Os05g0418000 Guanosine nucleotide diphosphate dissociation inhibitor, Oryza sativa [A0A0P0WMC0]

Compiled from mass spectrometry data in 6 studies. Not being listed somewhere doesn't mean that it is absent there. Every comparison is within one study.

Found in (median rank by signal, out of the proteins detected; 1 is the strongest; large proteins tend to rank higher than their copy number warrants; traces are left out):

- seedling	#190 of 4200 (1 study)
- seed	#310 of 6000 (1 study)
- cultured cells	#580 of 1900 (1 study)
- leaf	#1900 of 7700 (4 studies, 180 to 5500)